== SCO7028 Sugar-binding lipoprotein, Streptomyces coelicolor ==

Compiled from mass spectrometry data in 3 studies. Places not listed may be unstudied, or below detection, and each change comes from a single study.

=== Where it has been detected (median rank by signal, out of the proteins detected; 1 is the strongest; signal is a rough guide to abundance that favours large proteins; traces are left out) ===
• cultured cells | #600 of 2100 (3 studies, 520 to 1300)

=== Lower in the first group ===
• Streptomyces coelicolor colonies grown on SFM agar | strain 2H1I vs wild type | 10x (n=3)
• Streptomyces coelicolor colonies grown on SFM agar | strain 8H1B vs wild type | 1.5x (n=3)
• Streptomyces coelicolor colonies grown on SFM agar | strain 9H1A vs wild type | 9.3x (n=3)
• Streptomyces coelicolor colonies grown on SFM agar | strain 9H1B vs wild type | 2.4x (n=3)